3,4-dihydroxy-2-butanone 4-phosphate synthase (ribB), Escherichia coli

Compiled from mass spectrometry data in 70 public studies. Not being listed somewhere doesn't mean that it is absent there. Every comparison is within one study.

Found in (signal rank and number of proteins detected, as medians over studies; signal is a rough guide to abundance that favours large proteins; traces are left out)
- cultured cells (Escherichia coli with Eggerthella lenta)	rank 310 of 1300 (1 study)
- biofilm	rank 610 of 2100 (2 studies, 340 to 880)
- cultured cells	rank 600 of 1700 (60 studies, middle half 460 to 830)
- cultured cells (Escherichia coli with Escherichia phage hildybeyeler)	rank 700 of 2400 (1 study)
- cultured cells (Escherichia coli with Escherichia virus T7)	rank 940 of 2700 (1 study)
- adhered cells	rank 600 of 950 (1 study)
- cultured cells (Escherichia coli with Piromyces finnis)	rank 890 of 1600 (1 study)

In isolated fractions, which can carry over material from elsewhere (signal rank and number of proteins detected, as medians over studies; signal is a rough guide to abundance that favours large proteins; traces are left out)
- cultured cells, Tris-soluble fraction	rank 220 of 830 (1 study)

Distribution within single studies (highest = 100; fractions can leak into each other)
- fractions of cultured cells: Tris-soluble fraction 100

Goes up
- pta mutant vs wild type [Escherichia coli cells]: 2.3x (n=3)
- 45 min outgrowth vs stationary phase (0 min) [Escherichia coli K-12 cells growing in LB]: 4.9x (n=2)
- 90 min outgrowth vs stationary phase (0 min) [Escherichia coli K-12 cells growing in LB]: 8.3x (n=2)
- early stationary phase vs exponential phase [Escherichia coli K-12 DH5α cells grown in M9LB medium]: 1.6x (n=3)
- nitroxoline-resistant mutant M1 vs wild type [Escherichia coli ATCC 25922 grown to early stationary phase in Mueller-Hinton broth]: 2.2x (n=4)
- nitroxoline-resistant mutant M7 vs wild type [Escherichia coli ATCC 25922 grown to early stationary phase in Mueller-Hinton broth]: 2.1x (n=4)
- nitroxoline-resistant mutant M10 vs wild type [Escherichia coli ATCC 25922 grown to early stationary phase in Mueller-Hinton broth]: 3.8x (n=4)
- evolved K4Me1 vs K4e parental strain [engineered formatotrophic Escherichia coli K4 strains]: 4.4x (n=3)
- evolved K4Me2 vs K4e parental strain [engineered formatotrophic Escherichia coli K4 strains]: 3.7x (n=3)
- glucose plus casamino acids vs glucose only, argR deletion [Escherichia coli BW25113 cells grown in M9 minimal medium]: 1.5x (n=3)

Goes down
- dnaKJ and lon deletion vs wild type [Escherichia coli MG1655 cells grown in LB]: 1.5x (n=2)
- norvaline added vs no addition, editing-deficient IleRS with clpB deletion [Escherichia coli K-12 cells]: 1.7x (n=4)
- aerobic vs anaerobic growth, wild type [uropathogenic Escherichia coli CFT073 cells grown in MOPS glucose minimal medium]: 1.5x (n=3)
- aerobic vs anaerobic growth, wild type [Escherichia coli K-12 MG1655 cells grown in MOPS glucose minimal medium]: 2.5x (n=3)
- carbon starvation (4 h in M9 salts without carbon) vs exponential growth in LB [Escherichia coli K-12 cultures grown in LB]: 2.9x (n=2)
- tolC ybjP double deletion vs wild type, stationary phase [Escherichia coli BW25113 cells grown in Mueller Hinton broth, stationary phase]: 1.7x (n=3)
- Resc4 expression vs natural metC expression [soluble fraction of E. coli delta metC cells grown in minimal medium to stationary phase]: 1.9x (n=3)

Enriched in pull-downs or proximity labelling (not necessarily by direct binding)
- phosphohistidine analog probe pull-down vs methyl control probe pull-down [photoaffinity probe streptavidin pull-downs from Escherichia coli K-12 lysate]: 22x (n=3)
- DXPS pull-down vs blank control [pull-downs from Escherichia coli MG1655 lysate with His-tag immobilized DXPS]: 3.2x (n=3, technical repeats)
- DXPS-ABP 1 adduct pull-down vs biotin control [pull-downs from Escherichia coli MG1655 lysate with immobilized DXPS-ABP 1 adducts]: 5.3x (n=3, technical repeats)

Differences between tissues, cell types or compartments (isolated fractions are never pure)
- Tris/Triton X-100-soluble fraction vs Tris-soluble fraction [Escherichia coli K-12 MG1655 cells grown in LB to early stationary phase]: quantified only in Tris-soluble (n=3)